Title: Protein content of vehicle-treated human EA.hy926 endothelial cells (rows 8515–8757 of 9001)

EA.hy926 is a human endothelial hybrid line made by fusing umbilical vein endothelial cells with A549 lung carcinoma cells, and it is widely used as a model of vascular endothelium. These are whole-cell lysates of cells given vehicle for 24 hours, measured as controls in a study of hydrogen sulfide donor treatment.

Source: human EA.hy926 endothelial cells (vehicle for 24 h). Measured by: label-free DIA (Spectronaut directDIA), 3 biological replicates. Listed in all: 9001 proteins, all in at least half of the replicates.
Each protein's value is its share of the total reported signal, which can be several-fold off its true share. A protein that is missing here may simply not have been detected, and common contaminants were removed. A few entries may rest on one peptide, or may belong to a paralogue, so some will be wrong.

rank	gene name	protein id	description	share (ppm)	seen in
8515	FOXL2	A0A8B0SUP7	Forkhead box L2	1.9	3/3
8516	TRIM46	Q7Z4K8	Tripartite motif-containing protein 46	1.9	3/3
8517	AIF1L	Q9BQI0	Allograft inflammatory factor 1-like	1.9	3/3
8518	GTDC1	Q4AE62	tRNA-queuosine alpha-mannosyltransferase	1.9	3/3
8519	GPX5	O75715	Epididymal secretory glutathione peroxidase	1.9	3/3
8520	PAQR7	Q86WK9	Membrane progestin receptor alpha	1.9	3/3
8521	ATF1	P18846	Cyclic AMP-dependent transcription factor ATF-1	1.9	3/3
8522	ZNF319	Q9P2F9	Zinc finger protein 319	1.9	3/3
8523	SULT1C2	O00338	Sulfotransferase 1C2	1.9	2/3
8524	ZBTB18	Q99592	Zinc finger and BTB domain-containing protein 18	1.9	3/3
8525	OCC1	Q8TAD7	Overexpressed in colon carcinoma 1 protein	1.9	3/3
8526	KCTD1	A0A2U3U043	Potassium channel tetramerization domain containing 1	1.9	3/3
8527	MPHOSPH9	Q99550	M-phase phosphoprotein 9	1.9	3/3
8528	C1QL4	Q86Z23	Complement C1q-like protein 4	1.9	2/3
8529	SDCCAG8	Q86SQ7	Serologically defined colon cancer antigen 8	1.9	3/3
8530	GCOM1	H8Y6P7	GCOM1, MYZAP-POLR2M combined locus	1.9	2/3
8531	SERAC1	Q96JX3	Protein SERAC1	1.9	3/3
8532	Q6ZRU0	Q6ZRU0	Keratin, type II cytoskeletal 8	1.9	3/3
8533	XPR1	Q9UBH6	Solute carrier family 53 member 1	1.9	3/3
8534	DISP2	A7MBM2	Protein dispatched homolog 2	1.9	2/3
8535	RELT	Q969Z4	Tumor necrosis factor receptor superfamily member 19L	1.8	3/3
8536	PDZD7	Q9H5P4	PDZ domain-containing protein 7	1.8	3/3
8537	RIC1	Q4ADV7	Guanine nucleotide exchange factor subunit RIC1	1.8	3/3
8538	KXD1	Q9BQD3	KxDL motif-containing protein 1	1.8	3/3
8539	LYPD1	Q8N2G4	Ly6/PLAUR domain-containing protein 1	1.8	2/3
8540	ZNF7	P17097	Zinc finger protein 7	1.8	3/3
8541	KIAA0930	Q6ICG6	Uncharacterized protein KIAA0930	1.8	3/3
8542	ZHX1-C8orf76/C8orf76	Q96EF9	Zinc fingers and homeoboxes protein 1, isoform 2	1.8	3/3
8543	MRPS33	Q9Y291	Small ribosomal subunit protein mS33	1.8	3/3
8544	MTSS1	O43312	Protein MTSS 1	1.8	3/3
8545	MYORG	Q6NSJ0	Myogenesis-regulating glycosidase	1.8	3/3
8546	B4DRA2	B4DRA2	cDNA FLJ57828, highly similar to Treacle protein	1.8	3/3
8547	ZNF792	Q3KQV3	Zinc finger protein 792	1.8	3/3
8548	ODC1	P11926	Ornithine decarboxylase	1.8	3/3
8549	TPK1	Q9H3S4	Thiamine pyrophosphokinase 1	1.8	2/3
8550	FASTKD3	Q14CZ7	FAST kinase domain-containing protein 3, mitochondrial	1.8	3/3
8551	ZNF584	Q8IVC4	Zinc finger protein 584	1.8	3/3
8552	ZBTB4	Q9P1Z0	Zinc finger and BTB domain-containing protein 4	1.8	3/3
8553	ZCCHC14	Q8WYQ9	Zinc finger CCHC domain-containing protein 14	1.8	3/3
8554	CHCHD5	Q9BSY4	Coiled-coil-helix-coiled-coil-helix domain-containing protein 5	1.8	3/3
8555	AMTN	Q6UX39	Amelotin	1.8	3/3
8556	CYB5R4	Q7L1T6	Cytochrome b5 reductase 4	1.8	3/3
8557	SNAPC3	Q92966	snRNA-activating protein complex subunit 3	1.8	3/3
8558	PTK7	Q13308	Inactive tyrosine-protein kinase 7	1.8	2/3
8559	ZNF254	O75437	Zinc finger protein 254	1.8	3/3
8560	KRBOX1	C9JBD0	KRAB domain-containing protein 1	1.8	2/3
8561	RFX7	Q2KHR2	DNA-binding protein RFX7	1.8	3/3
8562	RBM10	A0A0S2Z4X1	Epididymis secretory sperm binding protein	1.8	3/3
8563	BBS10	Q8TAM1	BBSome complex assembly protein BBS10	1.8	3/3
8564	DET1	Q7L5Y6	DET1 homolog	1.8	3/3
8565	ZNF343	Q6P1L6	Zinc finger protein 343	1.8	3/3
8566	GALK2	Q01415	N-acetylgalactosamine kinase	1.8	3/3
8567	SLC35C1	Q96A29	GDP-fucose transporter 1	1.8	3/3
8568	THUMPD2	Q9BTF0	U6 snRNA (guanine-N(2))-methyltransferase THUMPD2	1.8	3/3
8569	FLVCR1	Q9Y5Y0	Choline/ethanolamine transporter FLVCR1	1.8	3/3
8570	WDR17	Q8IZU2	WD repeat-containing protein 17	1.8	3/3
8571	PYGM	P11217	Glycogen phosphorylase, muscle form	1.8	2/3
8572	USP30	Q70CQ3	Ubiquitin carboxyl-terminal hydrolase 30	1.8	3/3
8573	ELK1	P19419	ETS domain-containing protein Elk-1	1.8	3/3
8574	RREB1	Q92766	Ras-responsive element-binding protein 1	1.8	3/3
8575	UNC13B	A0A1B0GUS7	Unc-13 homolog B	1.8	3/3
8576	LIPG	Q9Y5X9	Endothelial lipase	1.8	3/3
8577	B4DYI0	B4DYI0	cDNA FLJ51573, highly similar to Golgin subfamily A member 1	1.8	3/3
8578	GNG10	P50151	Guanine nucleotide-binding protein G(I)/G(S)/G(O) subunit gamma-10	1.8	2/3
8579	CBARP	Q8N350	Voltage-dependent calcium channel beta subunit-associated regulatory protein	1.8	3/3
8580	EEIG1	Q5T9C2	Early estrogen-induced gene 1 protein	1.8	3/3
8581	NEDD9	Q14511	Enhancer of filamentation 1	1.8	2/3
8582	POTEB/POTEB3/POTEC/…	A0A0A6YYL3	POTE ankyrin domain family member B	1.8	2/3
8583	ERVK3-1	B3KNS4	Endogenous retrovirus group K3 member 1	1.8	3/3
8584	B4DM48	B4DM48	cDNA FLJ60689, highly similar to Adapter-related protein complex 4 epsilon-1 subunit	1.8	3/3
8585	CDCA4	Q9BXL8	Cell division cycle-associated protein 4	1.8	3/3
8586	SLC41A1	Q8IVJ1	Solute carrier family 41 member 1	1.7	3/3
8587	B2RDG4	B2RDG4	Pumilio homolog 3	1.7	2/3
8588	KMT5C	Q86Y97	Histone-lysine N-methyltransferase KMT5C	1.7	3/3
8589	CTSH	A0A087X0D5	Pro-cathepsin H	1.7	2/3
8590	ZNF175	Q9Y473	Zinc finger protein 175	1.7	3/3
8591	C18orf21	Q32NC0	UPF0711 protein C18orf21	1.7	3/3
8592	B7Z653	B7Z653	cDNA FLJ61657, highly similar to Band 4.1-like protein 1	1.7	3/3
8593	NXN	Q6DKJ4	Nucleoredoxin	1.7	2/3
8594	MANEA	Q5SRI9	Glycoprotein endo-alpha-1,2-mannosidase	1.7	3/3
8595	P2RX4	Q99571	P2X purinoceptor 4	1.7	3/3
8596	ZNF714	Q96N38	Zinc finger protein 714	1.7	3/3
8597	AGAP2	Q99490	Arf-GAP with GTPase, ANK repeat and PH domain-containing protein 2	1.7	3/3
8598	PSMG4	Q5JS54	Proteasome assembly chaperone 4	1.7	3/3
8599	AP4S1	Q9Y587	AP-4 complex subunit sigma-1	1.7	2/3
8600	TBC1D16	Q8TBP0	TBC1 domain family member 16	1.7	3/3
8601	ZNF446	Q9NWS9	Zinc finger protein 446	1.7	3/3
8602	KCMF1	Q9P0J7	E3 ubiquitin-protein ligase KCMF1	1.7	3/3
8603	CD200	P41217	OX-2 membrane glycoprotein	1.7	2/3
8604	ATP6V0A4	Q9HBG4	V-type proton ATPase 116 kDa subunit a 4	1.7	3/3
8605	KRT19	P08727	Keratin, type I cytoskeletal 19	1.7	2/3
8606	C6orf136	Q5SQH8	Uncharacterized protein C6orf136	1.7	3/3
8607	PIGL	Q9Y2B2	N-acetylglucosaminyl-phosphatidylinositol de-N-acetylase	1.7	3/3
8608	CBS	P35520	Cystathionine beta-synthase	1.7	3/3
8609	UBXN8	O00124	UBX domain-containing protein 8	1.7	3/3
8610	FAM117B	Q6P1L5	Protein FAM117B	1.7	3/3
8611	WDR25	Q64LD2	WD repeat-containing protein 25	1.7	3/3
8612	QNG1	Q5T6V5	Queuosine 5'-phosphate N-glycosylase/hydrolase	1.7	3/3
8613	MLX	Q9UH92	Max-like protein X	1.7	3/3
8614	PFKFB4	Q16877	6-phosphofructo-2-kinase/fructose-2,6-bisphosphatase 4	1.7	3/3
8615	Q6YPB0	Q6YPB0	Endoplasmic reticulum DnaJ/PDI fusion protein 3	1.7	3/3
8616	SCD5	Q86SK9	Stearoyl-CoA desaturase 5	1.7	3/3
8617	FOXJ2	Q9P0K8	Forkhead box protein J2	1.7	3/3
8618	MTRF1L	Q9UGC7	Peptide chain release factor 1-like, mitochondrial	1.7	3/3
8619	PEX7	O00628	Peroxisomal targeting signal 2 receptor	1.7	3/3
8620	TMSB15A/TMSB15B/TMSB15C	P0CG34	Thymosin beta-15A	1.7	2/3
8621	TRMT44	Q8IYL2	Probable tRNA (uracil-O(2)-)-methyltransferase	1.7	3/3
8622	ZNF827	Q17R98	Zinc finger protein 827	1.7	3/3
8623	ANKRD13C	Q8N6S4	Ankyrin repeat domain-containing protein 13C	1.7	2/3
8624	WHSC1	Q05CW4	WHSC1 protein	1.7	2/3
8625	PPP1R3B	Q86XI6	Protein phosphatase 1 regulatory subunit 3B	1.7	3/3
8626	RNF138	Q8WVD3	E3 ubiquitin-protein ligase RNF138	1.7	3/3
8627	GJC1	P36383	Gap junction gamma-1 protein	1.7	3/3
8628	ZNF678	Q5SXM1	Zinc finger protein 678	1.7	3/3
8629	ZNF436	Q9C0F3	Zinc finger protein 436	1.7	3/3
8630	ATMIN	O43313	ATM interactor	1.7	2/3
8631	H7C0S8	H7C0S8	Argininosuccinate lyase	1.7	3/3
8632	THAP4	Q8WY91	Peroxynitrite isomerase THAP4	1.7	3/3
8633	PLEKHH3	Q7Z736	Pleckstrin homology domain-containing family H member 3	1.7	3/3
8634	GBP2	P32456	Guanylate-binding protein 2	1.6	3/3
8635	PLAT	P00750	Tissue-type plasminogen activator	1.6	3/3
8636	LRR1	Q96L50	Leucine-rich repeat protein 1	1.6	3/3
8637	SPRY2	O43597	Protein sprouty homolog 2	1.6	3/3
8638	TAF1A	Q15573	TATA box-binding protein-associated factor RNA polymerase I subunit A	1.6	3/3
8639	WHR1	P49842	Winged helix repair factor 1	1.6	3/3
8640	MREG	Q8N565	Melanoregulin	1.6	3/3
8641	REX1BD	Q96EN9	Required for excision 1-B domain-containing protein	1.6	2/3
8642	KLHL25	Q9H0H3	Kelch-like protein 25	1.6	3/3
8643	PRPF40B	Q6NWY9	Pre-mRNA-processing factor 40 homolog B	1.6	2/3
8644	CCDC34	Q96HJ3	Coiled-coil domain-containing protein 34	1.6	3/3
8645	C6orf142	A0A0S2Z5Y2	Chromosome 6 open reading frame 142 isoform 1	1.6	2/3
8646	SCLT1	Q96NL6	Sodium channel and clathrin linker 1	1.6	3/3
8647	FREM3	P0C091	FRAS1-related extracellular matrix protein 3	1.6	3/3
8648	ANKRD61	A6NGH8	Ankyrin repeat domain-containing protein 61	1.6	2/3
8649	PIDD1	Q9HB75	p53-induced death domain-containing protein 1	1.6	3/3
8650	ZNF219	Q9P2Y4	Zinc finger protein 219	1.6	3/3
8651	TMEM200C	A6NKL6	Transmembrane protein 200C	1.6	2/3
8652	DZIP1	Q86YF9	Cilium assembly protein DZIP1	1.6	3/3
8653	GCNT1	Q02742	Beta-1,3-galactosyl-O-glycosyl-glycoprotein beta-1,6-N-acetylglucosaminyltransferase	1.6	3/3
8654	BAIAP3	A0AA34QVM2	BAI1 associated protein 3	1.6	2/3
8655	SLC17A5	Q9NRA2	Sialin	1.6	2/3
8656	MVB12B	Q9H7P6	Multivesicular body subunit 12B	1.6	3/3
8657	SANBR	Q6NSI8	SANT and BTB domain regulator of class switch recombination	1.6	3/3
8658	STX11	O75558	Syntaxin-11	1.6	3/3
8659	HDX	Q7Z353	Highly divergent homeobox	1.6	3/3
8660	RAD52	P43351	DNA repair protein RAD52 homolog	1.6	3/3
8661	ZFPM1	Q8IX07	Zinc finger protein ZFPM1	1.6	3/3
8662	ALKBH6	Q3KRA9	Probable RNA/DNA demethylase ALKBH6	1.6	3/3
8663	RAP2A	P10114	Ras-related protein Rap-2a	1.6	2/3
8664	NDUFAF6	Q330K2	NADH dehydrogenase (ubiquinone) complex I, assembly factor 6	1.6	3/3
8665	MYH7	P12883	Myosin-7	1.6	3/3
8666	B6CH37	B6CH37	Toll-like receptor	1.6	2/3
8667	DNPH1	O43598	5-hydroxymethyl-dUMP N-hydrolase	1.6	3/3
8668	PSEN2	P49810	Presenilin-2	1.5	3/3
8669	ABCD1	P33897	ATP-binding cassette sub-family D member 1	1.5	3/3
8670	DLG3	Q92796	Disks large homolog 3	1.5	2/3
8671	ZNF205	O95201	Transcriptional repressor RHIT	1.5	3/3
8672	ABHD14A	Q9BUJ0	Protein ABHD14A	1.5	2/3
8673	PPP1R15B	Q5SWA1	Protein phosphatase 1 regulatory subunit 15B	1.5	3/3
8674	HOXC6	P09630	Homeobox protein Hox-C6	1.5	3/3
8675	GULP1	Q9UBP9	PTB domain-containing engulfment adapter protein 1	1.5	3/3
8676	CREB3L3	Q68CJ9	Cyclic AMP-responsive element-binding protein 3-like protein 3	1.5	3/3
8677	PLEKHM3	Q6ZWE6	Pleckstrin homology domain-containing family M member 3	1.5	3/3
8678	BCDIN3D	Q7Z5W3	RNA 5'-monophosphate methyltransferase	1.5	3/3
8679	TATDN2	Q93075	3'-5' RNA nuclease TATDN2	1.5	3/3
8680	FOXM1	Q08050	Forkhead box protein M1	1.5	2/3
8681	AASDH	Q4L235	Beta-alanine-activating enzyme	1.5	3/3
8682	USP31	Q70CQ4	Ubiquitin carboxyl-terminal hydrolase 31	1.5	3/3
8683	MAPKAPK5	Q8IW41	MAP kinase-activated protein kinase 5	1.5	3/3
8684	ZNF84	P51523	Zinc finger protein 84	1.5	3/3
8685	CPEB2/CPEB3	Q7Z5Q1	Cytoplasmic polyadenylation element-binding protein 2	1.5	3/3
8686	ROMO1	P60602	Reactive oxygen species modulator 1	1.5	3/3
8687	ZSCAN21	Q9Y5A6	Zinc finger and SCAN domain-containing protein 21	1.5	3/3
8688	DNAAF3	Q8N9W5	Dynein axonemal assembly factor 3	1.5	3/3
8689	MIIP	Q5JXC2	Migration and invasion-inhibitory protein	1.5	3/3
8690	DNAH10	Q8IVF4	Dynein axonemal heavy chain 10	1.5	2/3
8691	SERPINE2	P07093	Glia-derived nexin	1.5	3/3
8692	PHTF2	Q8N3S3	Protein PHTF2	1.5	3/3
8693	ZNF630	Q2M218	Zinc finger protein 630	1.5	3/3
8694	SLC25A28	Q96A46	Mitoferrin-2	1.5	3/3
8695	TRAPPC6A	O75865	Trafficking protein particle complex subunit 6A	1.5	2/3
8696	DSE	Q9UL01	Dermatan-sulfate epimerase	1.5	3/3
8697	ZNF264	O43296	Zinc finger protein 264	1.5	2/3
8698	SCYL3	Q8IZE3	Protein-associating with the carboxyl-terminal domain of ezrin	1.5	3/3
8699	LRIG2	O94898	Leucine-rich repeats and immunoglobulin-like domains protein 2	1.5	3/3
8700	C12orf60	Q5U649	Uncharacterized protein C12orf60	1.5	3/3
8701	RASSF7	Q02833	Ras association domain-containing protein 7	1.5	3/3
8702	POMT2	Q9UKY4	Protein O-mannosyl-transferase 2	1.5	3/3
8703	ACSS1	Q9NUB1	Acetyl-coenzyme A synthetase 2-like, mitochondrial	1.5	3/3
8704	SLFN12	Q8IYM2	Ribonuclease SLFN12	1.5	2/3
8705	KIZ	Q2M2Z5	Centrosomal protein kizuna	1.5	3/3
8706	RHBDF1	Q96CC6	Inactive rhomboid protein 1	1.5	3/3
8707	ZGRF1	Q86YA3	5'-3' DNA helicase ZGRF1	1.5	3/3
8708	OPA3	Q9H6K4	Optic atrophy 3 protein	1.5	2/3
8709	SLC6A15	Q9H2J7	Sodium-dependent neutral amino acid transporter B(0)AT2	1.5	3/3
8710	SGO2	Q562F6	Shugoshin 2	1.5	2/3
8711	SIRPB2	Q5JXA9	Signal-regulatory protein beta-2	1.4	3/3
8712	KDM4C	Q9H3R0	Lysine-specific demethylase 4C	1.4	3/3
8713	ARFGEF3	Q5TH69	Brefeldin A-inhibited guanine nucleotide-exchange protein 3	1.4	3/3
8714	ZFAT	Q9P243	Zinc finger protein ZFAT	1.4	3/3
8715	DOLPP1	Q86YN1	Dolichyldiphosphatase 1	1.4	2/3
8716	BCKDHB	P21953	2-oxoisovalerate dehydrogenase subunit beta, mitochondrial	1.4	3/3
8717	CDK14	O94921	Cyclin-dependent kinase 14	1.4	3/3
8718	HDAC11	Q96DB2	Histone deacetylase 11	1.4	2/3
8719	RCHY1	Q96PM5	RING finger and CHY zinc finger domain-containing protein 1	1.4	3/3
8720	SH2D3C	Q8N5H7	SH2 domain-containing protein 3C	1.4	3/3
8721	F2RL1	P55085	Proteinase-activated receptor 2	1.4	3/3
8722	B4E2K2	B4E2K2	cDNA FLJ55665, highly similar to A-kinase anchor protein 2	1.4	2/3
8723	FEM1A	Q9BSK4	Protein fem-1 homolog A	1.4	3/3
8724	RCAN3	Q9UKA8	Calcipressin-3	1.4	2/3
8725	SLC35D2	Q76EJ3	Nucleotide sugar transporter SLC35D2	1.4	3/3
8726	ZFYVE21	Q9BQ24	Zinc finger FYVE domain-containing protein 21	1.4	3/3
8727	TIFA	Q96CG3	TRAF-interacting protein with FHA domain-containing protein A	1.4	2/3
8728	CEP95	Q96GE4	Centrosomal protein of 95 kDa	1.4	3/3
8729	ARHGAP39	Q9C0H5	Rho GTPase-activating protein 39	1.4	3/3
8730	UBXN2A	P68543	UBX domain-containing protein 2A	1.4	3/3
8731	MYSM1	Q5VVJ2	Deubiquitinase MYSM1	1.4	3/3
8732	DISC1	A7E2W8	Disrupted in schizophrenia 1	1.4	3/3
8733	PLAAT3	P53816	Phospholipase A and acyltransferase 3	1.4	2/3
8734	LY75	O60449	Lymphocyte antigen 75	1.4	3/3
8735	CDKN1A	P38936	Cyclin-dependent kinase inhibitor 1	1.4	3/3
8736	ZNF34	Q8IZ26	Zinc finger protein 34	1.4	3/3
8737	G3V369	G3V369	cDNA, FLJ96196, highly similar to Homo sapiens zinc finger protein 410 (ZNF410), mRNA	1.4	3/3
8738	PIK3CB	P42338	Phosphatidylinositol 4,5-bisphosphate 3-kinase catalytic subunit beta isoform	1.4	3/3
8739	STX1A	Q16623	Syntaxin-1A	1.4	3/3
8740	ATXN7L3	Q14CW9	Ataxin-7-like protein 3	1.4	3/3
8741	OSBPL7	Q9BZF2	Oxysterol-binding protein-related protein 7	1.4	3/3
8742	REV1	Q9UBZ9	DNA repair protein REV1	1.4	3/3
8743	CDK8	P49336	Cyclin-dependent kinase 8	1.4	3/3
8744	TMEM131L	A2VDJ0	Transmembrane protein 131-like	1.4	3/3
8745	LZTS2	Q9BRK4	Leucine zipper putative tumor suppressor 2	1.4	3/3
8746	TSPAN14	Q8NG11	Tetraspanin-14	1.4	3/3
8747	C9orf40	Q8IXQ3	Uncharacterized protein C9orf40	1.4	3/3
8748	ELP4	A0A1W2PRJ0	Elongator complex protein 4	1.4	3/3
8749	TSHZ3	Q63HK5	Teashirt homolog 3	1.4	3/3
8750	RBAK	Q9NYW8	RB-associated KRAB zinc finger protein	1.4	3/3
8751	USP37	Q86T82	Ubiquitin carboxyl-terminal hydrolase 37	1.4	3/3
8752	MYO7A	Q13402	Unconventional myosin-VIIa	1.3	2/3
8753	PHLDB3	Q6NSJ2	Pleckstrin homology-like domain family B member 3	1.3	3/3
8754	GAREM2	Q75VX8	GRB2-associated and regulator of MAPK protein 2	1.3	2/3
8755	Q9UF83	Q9UF83	Uncharacterized protein DKFZp434B061	1.3	2/3
8756	ZBTB43	O43298	Zinc finger and BTB domain-containing protein 43	1.3	2/3
8757	CNNM1	Q9NRU3	Metal transporter CNNM1	1.3	3/3